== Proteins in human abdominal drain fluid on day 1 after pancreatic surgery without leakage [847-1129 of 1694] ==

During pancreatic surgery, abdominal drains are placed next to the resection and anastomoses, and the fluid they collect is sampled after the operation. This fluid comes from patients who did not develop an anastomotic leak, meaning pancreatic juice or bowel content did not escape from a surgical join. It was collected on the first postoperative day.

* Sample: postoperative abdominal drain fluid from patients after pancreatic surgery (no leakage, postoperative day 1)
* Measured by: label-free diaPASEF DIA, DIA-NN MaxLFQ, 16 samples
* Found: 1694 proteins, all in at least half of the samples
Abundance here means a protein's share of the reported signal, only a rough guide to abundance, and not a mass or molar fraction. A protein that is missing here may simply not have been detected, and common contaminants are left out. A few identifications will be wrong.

Rank	Gene name	Description	Abundance (ppm)	Seen in
847	ACSL1	Long-chain-fatty-acid--CoA ligase 1	36	15/16
848	HNRNPF	Heterogeneous nuclear ribonucleoprotein F	36	15/16
849	DBNL	Drebrin-like protein	36	16/16
850	CTBS	Di-N-acetylchitobiase	36	16/16
851	RAB14	Ras-related protein Rab-14	36	15/16
852	CHL1	Neural cell adhesion molecule L1-like protein	35	16/16
853	PRKAR1A	cAMP-dependent protein kinase type I-alpha regulatory subunit	35	16/16
854	GDI1	Rab GDP dissociation inhibitor alpha	35	16/16
855	LAMP1	Lysosome-associated membrane glycoprotein 1	35	16/16
856	AEBP1	Adipocyte enhancer-binding protein 1	35	15/16
857	SERPINB2	Plasminogen activator inhibitor 2	35	16/16
858	RAB18	Ras-related protein Rab-18	35	15/16
859	CS	Citrate synthase, mitochondrial	35	15/16
860	CRISP3	Cysteine-rich secretory protein 3	35	16/16
861	CYB5R3	NADH-cytochrome b5 reductase 3	35	12/16
862	MTAP	S-methyl-5'-thioadenosine phosphorylase	35	16/16
863	SLC3A2	Amino acid transporter heavy chain SLC3A2	35	16/16
864	CRYZ	Quinone oxidoreductase	34	16/16
865	FLII	Protein flightless-1 homolog	34	15/16
866	EXT1	Exostosin-1	34	15/16
867	PPP2CA/PPP2CB	Serine/threonine-protein phosphatase 2A catalytic subunit alpha isoform	34	16/16
868	CDC42	Cell division control protein 42 homolog	34	16/16
869	LBR	Delta(14)-sterol reductase LBR	34	15/16
870	LAMB2	Laminin subunit beta-2	34	16/16
871	AMY2A/AMY2B/AMY1B/…	Pancreatic alpha-amylase	34	11/16
872	TBCA	Tubulin-specific chaperone A	34	16/16
873	IGHV1-58	Immunoglobulin heavy variable 1-58	34	14/16
874	TXNDC5	Thioredoxin domain-containing protein 5	34	16/16
875	ARHGAP1	Rho GTPase-activating protein 1	34	16/16
876	KRT8	Keratin, type II cytoskeletal 8	34	16/16
877	PDIA6	Protein disulfide-isomerase A6	33	16/16
878	MSRA	Mitochondrial peptide methionine sulfoxide reductase	33	14/16
879	ENO2	Gamma-enolase	33	11/16
880	CD248	Endosialin	33	15/16
881	BHMT	Betaine--homocysteine S-methyltransferase 1	33	11/16
882	TKFC	Triokinase/FMN cyclase	33	16/16
883	SF3B3	Splicing factor 3B subunit 3	33	14/16
884	LSP1	Lymphocyte-specific protein 1	33	16/16
885	ADD2	Beta-adducin	33	10/16
886	UBE2I	SUMO-conjugating enzyme UBC9	33	12/16
887	PTPRG	Receptor-type tyrosine-protein phosphatase gamma	32	16/16
888	FBXO7	F-box only protein 7	32	14/16
889	NPM1	Nucleophosmin	32	16/16
890	DDI2	Protein DDI1 homolog 2	32	13/16
891	VPS29	Vacuolar protein sorting-associated protein 29	32	16/16
892	TSPO	Translocator protein	32	13/16
893	RPL12	Large ribosomal subunit protein uL11	32	16/16
894	LYPLA1	Acyl-protein thioesterase 1	32	14/16
895	PAFAH1B3	Platelet-activating factor acetylhydrolase IB subunit alpha1	32	14/16
896	NAPA	Alpha-soluble NSF attachment protein	32	14/16
897	PRCP	Lysosomal Pro-X carboxypeptidase	32	16/16
898	NID1	Nidogen-1	32	16/16
899	FKBP3	Peptidyl-prolyl cis-trans isomerase FKBP3	32	15/16
900	RAB5B	Ras-related protein Rab-5B	32	15/16
901	PSMD11	26S proteasome non-ATPase regulatory subunit 11	32	15/16
902	VNN2	Pantetheine hydrolase VNN2	32	15/16
903	ARL8B/ARL8A	ADP-ribosylation factor-like protein 8B	31	16/16
904	CDC37	Hsp90 co-chaperone Cdc37	31	15/16
905	PSMD2	26S proteasome non-ATPase regulatory subunit 2	31	14/16
906	SQOR	Sulfide:quinone oxidoreductase, mitochondrial	31	14/16
907	AP1S2	AP-1 complex subunit sigma-2	31	12/16
908	IGFBP5	Insulin-like growth factor-binding protein 5	31	11/16
909	UNC13D	Protein unc-13 homolog D	31	13/16
910	SERPINA11	Serpin A11	31	16/16
911	RP2	Protein XRP2	31	16/16
912	GYS1	Glycogen [starch] synthase, muscle	31	14/16
913	OLR1	Oxidized low-density lipoprotein receptor 1	31	12/16
914	CPNE1	Copine-1	31	15/16
915	ACTR1A	Alpha-centractin	31	16/16
916	CMPK1	UMP-CMP kinase	31	13/16
917	FMNL1	Formin-like protein 1	31	16/16
918	EIF4A3	Eukaryotic initiation factor 4A-III	31	13/16
919	CLSTN1	Calsyntenin-1	31	16/16
920	LSM2	U6 snRNA-associated Sm-like protein LSm2	31	15/16
921	AMPD3	AMP deaminase 3	30	16/16
922	CSK	Tyrosine-protein kinase CSK	30	13/16
923	CAPZA2	F-actin-capping protein subunit alpha-2	30	16/16
924	PITPNA	Phosphatidylinositol transfer protein alpha isoform	30	11/16
925	GLRX	Glutaredoxin-1	30	11/16
926	PRDX3	Thioredoxin-dependent peroxide reductase, mitochondrial	30	16/16
927	CDHR2	Cadherin-related family member 2	30	10/16
928	FASN	Fatty acid synthase	30	16/16
929	U2AF2	Splicing factor U2AF 65 kDa subunit	30	11/16
930	TMOD1	Tropomodulin-1	30	13/16
931	NSF	Vesicle-fusing ATPase	30	15/16
932	ASAH1	Acid ceramidase	30	11/16
933	HLA-B	HLA class I histocompatibility antigen, B alpha chain	30	15/16
934	SND1	Staphylococcal nuclease domain-containing protein 1	30	15/16
935	PSMB5	Proteasome subunit beta type-5	30	14/16
936	SEPTIN2	Septin-2	30	16/16
937	MPP1	55 kDa erythrocyte membrane protein	30	15/16
938	IFI35	Interferon-induced 35 kDa protein	30	14/16
939	CD109	CD109 antigen	30	16/16
940	FUCA1	Tissue alpha-L-fucosidase	30	15/16
941	FH	Fumarate hydratase, mitochondrial	30	13/16
942	DNPEP	Aspartyl aminopeptidase	29	15/16
943	FNBP1	Formin-binding protein 1	29	8/16
944	AP2A1	AP-2 complex subunit alpha-1	29	15/16
945	ADISSP	Adipose-secreted signaling protein	29	11/16
946	KRT18	Keratin, type I cytoskeletal 18	29	12/16
947	RAB8A	Ras-related protein Rab-8A	29	14/16
948	PPP1CA/PPP1CB/PPP1CC	Serine/threonine-protein phosphatase PP1-alpha catalytic subunit	29	16/16
949	SEPTIN7	Septin-7	29	14/16
950	TARS1	Threonine--tRNA ligase 1, cytoplasmic	29	14/16
951	ANP32B	Acidic leucine-rich nuclear phosphoprotein 32 family member B	29	11/16
952	PDXK	Pyridoxal kinase	29	16/16
953	PTBP1	Polypyrimidine tract-binding protein 1	29	16/16
954	RAB32	Ras-related protein Rab-32	29	15/16
955	LAMTOR3	Ragulator complex protein LAMTOR3	29	14/16
956	RAB1B	Ras-related protein Rab-1B	29	13/16
957	DDOST	Dolichyl-diphosphooligosaccharide--protein glycosyltransferase 48 kDa subunit	29	14/16
958	TCN1	Transcobalamin-1	29	16/16
959	PAK2	Serine/threonine-protein kinase PAK 2	29	16/16
960	TPM4	Tropomyosin alpha-4 chain	29	15/16
961	RAD23B	UV excision repair protein RAD23 homolog B	29	12/16
962	PRELP	Prolargin	29	15/16
963	RAB5C	Ras-related protein Rab-5C	28	16/16
964	PIP4K2A	Phosphatidylinositol 5-phosphate 4-kinase type-2 alpha	28	14/16
965	SFPQ	Splicing factor, proline- and glutamine-rich	28	16/16
966	RANBP1	Ran-specific GTPase-activating protein	28	12/16
967	IGHV1-69-2	Immunoglobulin heavy variable 1-69-2	28	9/16
968	GNB1	Guanine nucleotide-binding protein G(I)/G(S)/G(T) subunit beta-1	28	15/16
969	CCL14	C-C motif chemokine 14	28	10/16
970	RPS15A	Small ribosomal subunit protein uS8	28	13/16
971	LDB3	LIM domain-binding protein 3	28	11/16
972	SDCBP	Syntenin-1	28	16/16
973	TNNI2	Troponin I, fast skeletal muscle	28	13/16
974	IMPDH2	Inosine-5'-monophosphate dehydrogenase 2	28	13/16
975	IGHV3-20	Immunoglobulin heavy variable 3-20	28	12/16
976	PSMC6	26S proteasome regulatory subunit 10B	28	16/16
977	F7	Coagulation factor VII	28	16/16
978	REG1A	Lithostathine-1-alpha	28	9/16
979	PURA	Transcriptional activator protein Pur-alpha	28	14/16
980	ATP6V1B2	V-type proton ATPase subunit B, brain isoform	28	14/16
981	PAICS	Bifunctional phosphoribosylaminoimidazole carboxylase/phosphoribosylaminoimidazole succinocarboxamide synthetase	28	14/16
982	RPS13	Small ribosomal subunit protein uS15	28	15/16
983	SORD	Sorbitol dehydrogenase	28	15/16
984	GRHPR	Glyoxylate reductase/hydroxypyruvate reductase	28	15/16
985	HPCAL1	Hippocalcin-like protein 1	28	13/16
986	NADK	NAD kinase	28	13/16
987	EHD2	EH domain-containing protein 2	28	15/16
988	CRKL	Crk-like protein	28	16/16
989	OLFML3	Olfactomedin-like protein 3	28	14/16
990	HSD17B11	Estradiol 17-beta-dehydrogenase 11	28	14/16
991	DARS1	Aspartate--tRNA ligase, cytoplasmic	28	14/16
992	PSMF1	Proteasome inhibitor PI31 subunit	28	14/16
993	MAT2A	S-adenosylmethionine synthase isoform type-2	28	16/16
994	MYOC	Myocilin	28	10/16
995	ILF3	Interleukin enhancer-binding factor 3	28	16/16
996	CORO7	Coronin-7	28	14/16
997	CAST	Calpastatin	27	14/16
998	FABP3	Fatty acid-binding protein, heart	27	11/16
999	NIT2	Omega-amidase NIT2	27	16/16
1000	CARHSP1	Calcium-regulated heat-stable protein 1	27	14/16
1001	CTRB2/CTRB1	Chymotrypsinogen B2	27	10/16
1002	VDAC1	Non-selective voltage-gated ion channel VDAC1	27	11/16
1003	SEC31A	Protein transport protein Sec31A	27	12/16
1004	TWF2	Twinfilin-2	27	16/16
1005	ALDH2	Aldehyde dehydrogenase, mitochondrial	27	14/16
1006	PPA1	Inorganic pyrophosphatase	27	14/16
1007	LRP1	Prolow-density lipoprotein receptor-related protein 1	27	16/16
1008	PSMC5	26S proteasome regulatory subunit 8	27	14/16
1009	SARS1	Serine--tRNA ligase, cytoplasmic	26	16/16
1010	FGR	Tyrosine-protein kinase Fgr	26	14/16
1011	TIMP2	Metalloproteinase inhibitor 2	26	15/16
1012	LILRA3	Leukocyte immunoglobulin-like receptor subfamily A member 3	26	16/16
1013	EIF6	Eukaryotic translation initiation factor 6	26	14/16
1014	APOA5	Apolipoprotein A-V	26	10/16
1015	GET3	ATPase GET3	26	15/16
1016	LAMA4	Laminin subunit alpha-4	26	16/16
1017	MYOM2	Myomesin-2	26	10/16
1018	ALCAM	CD166 antigen	26	13/16
1019	HNRNPUL2	Heterogeneous nuclear ribonucleoprotein U-like protein 2	26	11/16
1020	HNRNPM	Heterogeneous nuclear ribonucleoprotein M	26	14/16
1021	APBB1IP	Amyloid beta A4 precursor protein-binding family B member 1-interacting protein	26	16/16
1022	PSMD12	26S proteasome non-ATPase regulatory subunit 12	26	15/16
1023	GPT	Alanine aminotransferase 1	26	14/16
1024	GMPPB	Mannose-1-phosphate guanylyltransferase catalytic subunit beta	26	15/16
1025	H1-0	Histone H1.0	26	13/16
1026	FDPS	Farnesyl pyrophosphate synthase	25	12/16
1027	TTN	Titin	25	13/16
1028	SRI	Sorcin	25	14/16
1029	LMNB2	Lamin-B2	25	15/16
1030	DES	Desmin	25	11/16
1031	PSMA3	Proteasome subunit alpha type-3	25	15/16
1032	DDB1	DNA damage-binding protein 1	25	16/16
1033	DYNC1H1	Cytoplasmic dynein 1 heavy chain 1	25	15/16
1034	GUSB	Beta-glucuronidase	25	15/16
1035	PSMD3	26S proteasome non-ATPase regulatory subunit 3	25	15/16
1036	SORL1	Sortilin-related receptor	25	13/16
1037	OXSR1	Serine/threonine-protein kinase OSR1	25	14/16
1038	RBBP4/RBBP7	Histone-binding protein RBBP4	25	13/16
1039	PSMB9	Proteasome subunit beta type-9	25	16/16
1040	PHGDH	D-3-phosphoglycerate dehydrogenase	25	15/16
1041	VAMP8	Vesicle-associated membrane protein 8	25	8/16
1042	PPP1R7	Protein phosphatase 1 regulatory subunit 7	25	15/16
1043	PSMD8	26S proteasome non-ATPase regulatory subunit 8	25	14/16
1044	TMOD3	Tropomodulin-3	25	12/16
1045	HDHD2	Haloacid dehalogenase-like hydrolase domain-containing protein 2	25	14/16
1046	QDPR	Dihydropteridine reductase	25	12/16
1047	EIF3G	Eukaryotic translation initiation factor 3 subunit G	25	10/16
1048	COPB2	Coatomer subunit beta'	25	14/16
1049	RNF123	E3 ubiquitin-protein ligase RNF123	25	14/16
1050	PSMB7	Proteasome subunit beta type-7	25	15/16
1051	SULT1A1/SULT1A2	Sulfotransferase 1A1	25	15/16
1052	SLC25A3	Solute carrier family 25 member 3	24	10/16
1053	MMP19	Matrix metalloproteinase-19	24	14/16
1054	PPP3CA	Protein phosphatase 3 catalytic subunit alpha	24	8/16
1055	PLA2G7	Platelet-activating factor acetylhydrolase	24	16/16
1056	RNASET2	Ribonuclease T2	24	15/16
1057	AKR1B1	Aldo-keto reductase family 1 member B1	24	16/16
1058	GNG12	Guanine nucleotide-binding protein G(I)/G(S)/G(O) subunit gamma-12	24	15/16
1059	FAM3C	Protein FAM3C	24	16/16
1060	ARF6	ADP-ribosylation factor 6	24	13/16
1061	RARRES1	Retinoic acid receptor responder protein 1	24	13/16
1062	AP1G1	AP-1 complex subunit gamma-1	24	14/16
1063	MYH11	Myosin-11	24	13/16
1064	HMBS	Porphobilinogen deaminase	24	13/16
1065	USP15	Ubiquitin carboxyl-terminal hydrolase 15	24	15/16
1066	GLUD1	Glutamate dehydrogenase 1, mitochondrial	24	15/16
1067	EPRS1	Bifunctional glutamate/proline--tRNA ligase	24	13/16
1068	AGXT	Alanine--glyoxylate aminotransferase	24	13/16
1069	XPO1	Exportin-1	24	14/16
1070	ARHGEF1	Rho guanine nucleotide exchange factor 1	24	15/16
1071	GP1BA	Platelet glycoprotein Ib alpha chain	24	14/16
1072	IDH2	Isocitrate dehydrogenase [NADP], mitochondrial	24	15/16
1073	DNM2	Dynamin-2	24	16/16
1074	DOCK2	Dedicator of cytokinesis protein 2	24	15/16
1075	CPPED1	Serine/threonine-protein phosphatase CPPED1	24	16/16
1076	ACY1	Aminoacylase-1	24	13/16
1077	PSMC3	26S proteasome regulatory subunit 6A	24	16/16
1078	ACO1	Cytoplasmic aconitate hydratase	24	16/16
1079	LZIC	Protein LZIC	24	14/16
1080	CNDP2	Cytosolic non-specific dipeptidase	24	16/16
1081	IL16	Pro-interleukin-16	24	15/16
1082	PLEK	Pleckstrin	24	12/16
1083	PSMC4	26S proteasome regulatory subunit 6B	24	14/16
1084	VTA1	Vacuolar protein sorting-associated protein VTA1 homolog	24	13/16
1085	NIBAN1	Protein Niban 1	24	15/16
1086	COPS4	COP9 signalosome complex subunit 4	24	15/16
1087	SERPINB9	Serpin B9	24	14/16
1088	CUL3	Cullin-3	24	13/16
1089	YOD1	Ubiquitin thioesterase OTU1	24	12/16
1090	LPCAT2	Lysophosphatidylcholine acyltransferase 2	23	13/16
1091	HADHB	Trifunctional enzyme subunit beta, mitochondrial	23	12/16
1092	RAB8B	Ras-related protein Rab-8B	23	12/16
1093	ELMO1	Engulfment and cell motility protein 1	23	15/16
1094	PDLIM5	PDZ and LIM domain protein 5	23	15/16
1095	DAG1	Dystroglycan 1	23	15/16
1096	PCBP2	Poly(rC)-binding protein 2	23	11/16
1097	RARRES2	Retinoic acid receptor responder protein 2	23	10/16
1098	H6PD	GDH/6PGL endoplasmic bifunctional protein	23	15/16
1099	LAMA2	Laminin subunit alpha-2	23	16/16
1100	GPNMB	Transmembrane glycoprotein NMB	23	16/16
1101	ABI1	Abl interactor 1	23	11/16
1102	MPST	3-mercaptopyruvate sulfurtransferase	23	14/16
1103	ITGB1	Integrin beta-1	23	14/16
1104	NCAM1	Neural cell adhesion molecule 1	23	14/16
1105	IL1RN	Interleukin-1 receptor antagonist protein	23	16/16
1106	NQO2	Ribosyldihydronicotinamide dehydrogenase [quinone]	23	11/16
1107	TBCB	Tubulin-folding cofactor B	23	13/16
1108	RAB3D	Ras-related protein Rab-3D	23	13/16
1109	CDH13	Cadherin-13	23	16/16
1110	LCP2	Lymphocyte cytosolic protein 2	23	14/16
1111	CSE1L	Exportin-2	23	15/16
1112	DIAPH1	Protein diaphanous homolog 1	23	15/16
1113	RUVBL1	RuvB-like 1	23	15/16
1114	HCLS1	Hematopoietic lineage cell-specific protein	23	13/16
1115	FSCN1	Fascin	23	14/16
1116	DCUN1D1	DCN1-like protein 1	23	13/16
1117	ALOX15	Polyunsaturated fatty acid lipoxygenase ALOX15	23	13/16
1118	MAN2A1	Alpha-mannosidase 2	23	16/16
1119	ADGRG6	Adhesion G-protein coupled receptor G6	23	16/16
1120	ACAT2	Acetyl-CoA acetyltransferase, cytosolic	23	16/16
1121	IPO9	Importin-9	22	13/16
1122	GNB2	Guanine nucleotide-binding protein G(I)/G(S)/G(T) subunit beta-2	22	12/16
1123	CD36	Platelet glycoprotein 4	22	12/16
1124	PTPRF	Receptor-type tyrosine-protein phosphatase F	22	16/16
1125	RPL4	Large ribosomal subunit protein uL4	22	14/16
1126	TXNDC17	Thioredoxin domain-containing protein 17	22	15/16
1127	DCTN1	Dynactin subunit 1	22	14/16
1128	MAN2B1	Lysosomal alpha-mannosidase	22	15/16
1129	ARHGAP25	Rho GTPase-activating protein 25	22	16/16